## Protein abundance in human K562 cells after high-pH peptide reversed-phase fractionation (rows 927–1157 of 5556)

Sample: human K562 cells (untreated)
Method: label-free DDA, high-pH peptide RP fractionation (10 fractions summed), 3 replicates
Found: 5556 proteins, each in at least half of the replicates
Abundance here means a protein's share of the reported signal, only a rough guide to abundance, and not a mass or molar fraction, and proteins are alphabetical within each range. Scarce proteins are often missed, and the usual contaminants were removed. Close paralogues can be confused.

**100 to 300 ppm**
ACOT13 (Acyl-coenzyme A thioesterase 13) [Q9NPJ3]; ACTG1 (Actin, cytoplasmic 2) [P63261]; ACTN1 (Alpha-actinin-1) [P12814]; ADK (Adenosine kinase) [P55263]; ADSS2 (Adenylosuccinate synthetase isozyme 2) [P30520]; AFG3L2 (Mitochondrial inner membrane m-AAA protease component AFG3L2) [Q9Y4W6]; AGL (Glycogen debranching enzyme) [P35573]; ALDH1B1 (Aldehyde dehydrogenase X, mitochondrial) [P30837]; ALDH2 (Aldehyde dehydrogenase, mitochondrial) [P05091]; ALYREF (THO complex subunit 4) [Q86V81]; ANAPC1 (Anaphase-promoting complex subunit 1) [Q9H1A4]; ANAPC7 (Anaphase-promoting complex subunit 7) [Q9UJX3]; ANKHD1 (Ankyrin repeat and KH domain-containing protein 1) [Q8IWZ3]; ANP32E (Acidic leucine-rich nuclear phosphoprotein 32 family member E) [Q9BTT0]; AP2M1 (AP-2 complex subunit mu) [Q96CW1]; ARHGAP1 (Rho GTPase-activating protein 1) [Q07960]; ARHGEF1 (Rho guanine nucleotide exchange factor 1) [Q92888]; ARHGEF2 (Rho guanine nucleotide exchange factor 2) [Q92974]; ARID1A (AT-rich interactive domain-containing protein 1A) [O14497]; ARL6IP4 (ADP-ribosylation factor-like protein 6-interacting protein 4) [Q66PJ3]; ATP2A2 (Sarcoplasmic/endoplasmic reticulum calcium ATPase 2) [P16615].
ATXN10 (Ataxin-10) [Q9UBB4]; BSG (Basigin) [P35613]; BZW1 (eIF5-mimic protein 2) [Q7L1Q6]; CARS1 (Cysteine--tRNA ligase, cytoplasmic) [P49589]; CBX5 (Chromobox protein homolog 5) [P45973]; CDV3 (Protein CDV3 homolog) [Q9UKY7]; CLASP2 (CLIP-associating protein 2) [O75122]; CLIC4 (Chloride intracellular channel protein 4) [Q9Y696]; CLNS1A (Methylosome subunit pICln) [P54105]; CLPX (ATP-dependent clpX-like chaperone, mitochondrial) [O76031]; CMPK1 (UMP-CMP kinase) [P30085]; COMT (Catechol O-methyltransferase) [P21964]; COPE (Coatomer subunit epsilon) [O14579]; CORO7 (Coronin-7) [P57737]; COTL1 (Coactosin-like protein) [Q14019]; CPSF6 (Cleavage and polyadenylation specificity factor subunit 6) [Q16630]; CSTB (Cystatin-B) [P04080]; CTNND1 (Catenin delta-1) [O60716]; CTSD (Cathepsin D) [P07339]; CWC22 (Pre-mRNA-splicing factor CWC22 homolog) [Q9HCG8]; DBN1 (Drebrin) [Q16643].
DDX27 (Probable ATP-dependent RNA helicase DDX27) [Q96GQ7]; DNAJB1 (DnaJ homolog subfamily B member 1) [P25685]; DNAJC8 (DnaJ homolog subfamily C member 8) [O75937]; DNAJC9 (DnaJ homolog subfamily C member 9) [Q8WXX5]; DNTTIP2 (Deoxynucleotidyltransferase terminal-interacting protein 2) [Q5QJE6]; DYNC1LI1 (Cytoplasmic dynein 1 light intermediate chain 1) [Q9Y6G9]; DYNLL1 (Dynein light chain 1, cytoplasmic) [P63167]; ECHS1 (Enoyl-CoA hydratase, mitochondrial) [P30084]; ECI1 (Enoyl-CoA delta isomerase 1, mitochondrial) [P42126]; EEF2K (Eukaryotic elongation factor 2 kinase) [O00418]; EIF1B (Eukaryotic translation initiation factor 1b) [O60739]; EIF2B5 (Translation initiation factor eIF2B subunit epsilon) [Q13144]; EIF3D (Eukaryotic translation initiation factor 3 subunit D) [O15371]; EIF4E (Eukaryotic translation initiation factor 4E) [P06730]; ELOC (Elongin-C) [Q15369]; ELP1 (Elongator complex protein 1) [O95163]; EPS15 (Epidermal growth factor receptor substrate 15) [P42566]; EWSR1 (RNA-binding protein EWS) [Q01844]; EXOSC10 (Exosome complex component 10) [Q01780]; EXOSC9 (Exosome complex component RRP45) [Q06265]; FTSJ3 (pre-rRNA 2'-O-ribose RNA methyltransferase FTSJ3) [Q8IY81].
FXR1 (RNA-binding protein FXR1) [P51114]; GNAS (Guanine nucleotide-binding protein G(s) subunit alpha isoforms XLas) [Q5JWF2]; GNB2 (Guanine nucleotide-binding protein G(I)/G(S)/G(T) subunit beta-2) [P62879]; GRHPR (Glyoxylate reductase/hydroxypyruvate reductase) [Q9UBQ7]; GRPEL1 (GrpE protein homolog 1, mitochondrial) [Q9HAV7]; GSS (Glutathione synthetase) [P48637]; GTF3C1 (General transcription factor 3C polypeptide 1) [Q12789]; H2AC21 (Histone H2A type 2-B) [Q8IUE6]; HDAC1 (Histone deacetylase 1) [Q13547]; HEMGN (Hemogen) [Q9BXL5]; HIBCH (3-hydroxyisobutyryl-CoA hydrolase, mitochondrial) [Q6NVY1]; HK2 (Hexokinase-2) [P52789]; HNRNPA0 (Heterogeneous nuclear ribonucleoprotein A0) [Q13151]; HNRNPUL1 (Heterogeneous nuclear ribonucleoprotein U-like protein 1) [Q9BUJ2]; IDH2 (Isocitrate dehydrogenase [NADP], mitochondrial) [P48735]; IDH3A (Isocitrate dehydrogenase [NAD] subunit alpha, mitochondrial) [P50213]; IK (Protein Red) [Q13123]; INPP4A (Inositol polyphosphate-4-phosphatase type I A) [Q96PE3]; IPO4 (Importin-4) [Q8TEX9]; JPT1 (Jupiter microtubule associated homolog 1) [Q9UK76]; KANSL3 (KAT8 regulatory NSL complex subunit 3) [Q9P2N6].
KIF11 (Kinesin-like protein KIF11) [P52732]; KPNA4 (Importin subunit alpha-3) [O00629]; LAS1L (Ribosomal biogenesis protein LAS1L) [Q9Y4W2]; LGALS1 (Galectin-1) [P09382]; LIG1 (DNA ligase 1) [P18858]; LSM8 (U6 snRNA-associated Sm-like protein LSm8) [O95777]; LTA4H (Leukotriene A-4 hydrolase) [P09960]; MKI67 (Proliferation marker protein Ki-67) [P46013]; MRPL19 (Large ribosomal subunit protein bL19m) [P49406]; MRPL21 (Large ribosomal subunit protein bL21m) [Q7Z2W9]; MRTO4 (mRNA turnover protein 4 homolog) [Q9UKD2]; MTCH2 (Mitochondrial carrier homolog 2) [Q9Y6C9]; MTHFR (Methylenetetrahydrofolate reductase (NADPH)) [P42898]; MYL12B (Myosin regulatory light chain 12B) [O14950]; MYL6 (Myosin light polypeptide 6) [P60660]; NAA50 (N-alpha-acetyltransferase 50) [Q9GZZ1]; NBN (Nibrin) [O60934]; NCAPG (Condensin complex subunit 3) [Q9BPX3]; NCAPH (Condensin complex subunit 2) [Q15003]; NKRF (NF-kappa-B-repressing factor) [O15226]; NMT1 (Glycylpeptide N-tetradecanoyltransferase 1) [P30419].
NOC4L (Nucleolar complex protein 4 homolog) [Q9BVI4]; NOL6 (Nucleolar protein 6) [Q9H6R4]; NOP14 (Nucleolar protein 14) [P78316]; NSFL1C (NSFL1 cofactor p47) [Q9UNZ2]; NUDT5 (ADP-sugar pyrophosphatase) [Q9UKK9]; NUFIP2 (FMR1-interacting protein NUFIP2) [Q7Z417]; NUP62 (Nuclear pore glycoprotein p62) [P37198]; NUP85 (Nuclear pore complex protein Nup85) [Q9BW27]; NUP88 (Nuclear pore complex protein Nup88) [Q99567]; OGA (Protein O-GlcNAcase) [O60502]; OTUB1 (Ubiquitin thioesterase OTUB1) [Q96FW1]; PAFAH1B3 (Platelet-activating factor acetylhydrolase IB subunit alpha1) [Q15102]; PAGE5 (P antigen family member 5) [Q96GU1]; PANK4 (4'-phosphopantetheine phosphatase) [Q9NVE7]; PARN (Poly(A)-specific ribonuclease PARN) [O95453]; PCNP (PEST proteolytic signal-containing nuclear protein) [Q8WW12]; PDCD6 (Programmed cell death protein 6) [O75340]; PDS5A (Sister chromatid cohesion protein PDS5 homolog A) [Q29RF7]; PES1 (Pescadillo homolog) [O00541]; PFDN2 (Prefoldin subunit 2) [Q9UHV9]; PLIN3 (Perilipin-3) [O60664].
PLK1 (Serine/threonine-protein kinase PLK1) [P53350]; PLRG1 (Pleiotropic regulator 1) [O43660]; PMPCB (Mitochondrial-processing peptidase subunit beta) [O75439]; POR (NADPH--cytochrome P450 reductase) [P16435]; POTEJ (POTE ankyrin domain family member J) [P0CG39]; PPAT (Amidophosphoribosyltransferase) [Q06203]; PPIL2 (RING-type E3 ubiquitin-protein ligase PPIL2) [Q13356]; PPIL4 (Peptidyl-prolyl cis-trans isomerase-like 4) [Q8WUA2]; PPM1F (Protein phosphatase 1F) [P49593]; PPP2CA (Serine/threonine-protein phosphatase 2A catalytic subunit alpha isoform) [P67775]; PPP6R3 (Serine/threonine-protein phosphatase 6 regulatory subunit 3) [Q5H9R7]; PREP (Prolyl endopeptidase) [P48147]; PRKAG1 (5'-AMP-activated protein kinase subunit gamma-1) [P54619]; PRKAR1A (cAMP-dependent protein kinase type I-alpha regulatory subunit) [P10644]; PRKCB (Protein kinase C beta type) [P05771]; PRKCSH (Glucosidase 2 subunit beta) [P14314]; PRP4K (Serine/threonine-protein kinase PRP4 homolog) [Q13523]; PSMB6 (Proteasome subunit beta type-6) [P28072]; PSMD14 (26S proteasome non-ATPase regulatory subunit 14) [O00487]; PSMG1 (Proteasome assembly chaperone 1) [O95456]; PSPC1 (Paraspeckle component 1) [Q8WXF1].
PTPRC (Receptor-type tyrosine-protein phosphatase C) [P08575]; RAB3GAP1 (Rab3 GTPase-activating protein catalytic subunit) [Q15042]; RAB3GAP2 (Rab3 GTPase-activating protein non-catalytic subunit) [Q9H2M9]; RAD23A (UV excision repair protein RAD23 homolog A) [P54725]; RANBP3 (Ran-binding protein 3) [Q9H6Z4]; RBM12 (RNA-binding protein 12) [Q9NTZ6]; RBM12B (RNA-binding protein 12B) [Q8IXT5]; RBM3 (RNA-binding protein 3) [P98179]; RBM4 (RNA-binding protein 4) [Q9BWF3]; RFC2 (Replication factor C subunit 2) [P35250]; RNF20 (E3 ubiquitin-protein ligase BRE1A) [Q5VTR2]; RNF40 (E3 ubiquitin-protein ligase BRE1B) [O75150]; RO60 (RNA-binding protein RO60) [P10155]; RPL28 (Large ribosomal subunit protein eL28) [P46779]; RPL35 (Large ribosomal subunit protein uL29) [P42766]; RPS6KA3 (Ribosomal protein S6 kinase alpha-3) [P51812]; RUFY1 (RUN and FYVE domain-containing protein 1) [Q96T51]; SAFB (Scaffold attachment factor B1) [Q15424]; SAMM50 (Sorting and assembly machinery component 50 homolog) [Q9Y512]; SART1 (U4/U6.U5 tri-snRNP-associated protein 1) [O43290]; SART3 (Spliceosome associated factor 3, U4/U6 recycling protein) [Q15020].
SCML2 (Sex comb on midleg-like protein 2) [Q9UQR0]; SEC22B (Vesicle-trafficking protein SEC22b) [O75396]; SEPTIN2 (Septin-2) [Q15019]; SEPTIN9 (Septin-9) [Q9UHD8]; SERPINB1 (Leukocyte elastase inhibitor) [P30740]; SERPINB6 (Serpin B6) [P35237]; SERPINB9 (Serpin B9) [P50453]; SGTA (Small glutamine-rich tetratricopeptide repeat-containing protein alpha) [O43765]; SKIC8 (Superkiller complex protein 8) [Q9GZS3]; SLC1A5 (Neutral amino acid transporter B(0)) [Q15758]; SLC25A6 (ADP/ATP translocase 3) [P12236]; SNAP29 (Synaptosomal-associated protein 29) [O95721]; SNX9 (Sorting nexin-9) [Q9Y5X1]; STAU1 (Double-stranded RNA-binding protein Staufen homolog 1) [O95793]; STK24 (Serine/threonine-protein kinase 24) [Q9Y6E0]; STOML2 (Stomatin-like protein 2, mitochondrial) [Q9UJZ1]; STXBP2 (Syntaxin-binding protein 2) [Q15833]; TACC3 (Transforming acidic coiled-coil-containing protein 3) [Q9Y6A5]; TBCE (Tubulin-specific chaperone E) [Q15813]; TCEA1 (Transcription elongation factor A protein 1) [P23193]; TELO2 (Telomere length regulation protein TEL2 homolog) [Q9Y4R8].
THOC1 (THO complex subunit 1) [Q96FV9]; THOC3 (THO complex subunit 3) [Q96J01]; THOP1 (Thimet oligopeptidase) [P52888]; TJP1 (Tight junction protein 1) [Q07157]; TK1 (Thymidine kinase, cytosolic) [P04183]; TOP2A (DNA topoisomerase 2-alpha) [P11388]; TPD52L2 (Tumor protein D54) [O43399]; TPM4 (Tropomyosin alpha-4 chain) [P67936]; TPX2 (Targeting protein for Xklp2) [Q9ULW0]; TRA2B (Transformer-2 protein homolog beta) [P62995]; TRIM25 (E3 ubiquitin/ISG15 ligase TRIM25) [Q14258]; TRIP6 (Thyroid receptor-interacting protein 6) [Q15654]; TTC1 (Tetratricopeptide repeat protein 1) [Q99614]; TXNDC12 (Thioredoxin domain-containing protein 12) [O95881]; TXNDC5 (Thioredoxin domain-containing protein 5) [Q8NBS9]; U2AF1 (Splicing factor U2AF 35 kDa subunit) [Q01081]; UBE2I (SUMO-conjugating enzyme UBC9) [P63279]; UBE2M (NEDD8-conjugating enzyme Ubc12) [P61081]; UBE2O ((E3-independent) E2 ubiquitin-conjugating enzyme) [Q9C0C9]; UGP2 (UTP--glucose-1-phosphate uridylyltransferase) [Q16851]; UNC13D (Protein unc-13 homolog D) [Q70J99].
UQCRFS1 (Cytochrome b-c1 complex subunit Rieske, mitochondrial) [P47985]; URB2 (Unhealthy ribosome biogenesis protein 2 homolog) [Q14146]; USP24 (Ubiquitin carboxyl-terminal hydrolase 24) [Q9UPU5]; USP39 (Ubiquitin carboxyl-terminal hydrolase 39) [Q53GS9]; USP9X (Ubiquitin carboxyl-terminal hydrolase 9X) [Q93008]; UTP18 (U3 small nucleolar RNA-associated protein 18 homolog) [Q9Y5J1]; UTP6 (U3 small nucleolar RNA-associated protein 6 homolog) [Q9NYH9]; VASP (Vasodilator-stimulated phosphoprotein) [P50552]; VAT1 (Synaptic vesicle membrane protein VAT-1 homolog) [Q99536]; VDAC3 (Non-selective voltage-gated ion channel VDAC3) [Q9Y277]; VIRMA (Protein virilizer homolog) [Q69YN4]; WDR43 (WD repeat-containing protein 43) [Q15061]; WDR75 (WD repeat-containing protein 75) [Q8IWA0]; WDR77 (Methylosome protein WDR77) [Q9BQA1]; XAB2 (Pre-mRNA-splicing factor SYF1) [Q9HCS7]; XPOT (Exportin-T) [O43592]; ZC3H11A (Zinc finger CCCH domain-containing protein 11A) [O75152]; ZC3H15 (Zinc finger CCCH domain-containing protein 15) [Q8WU90]; ZNF598 (E3 ubiquitin-protein ligase ZNF598) [Q86UK7]; ZNF638 (Zinc finger protein 638) [Q14966]; ZW10 (Centromere/kinetochore protein zw10 homolog) [O43264].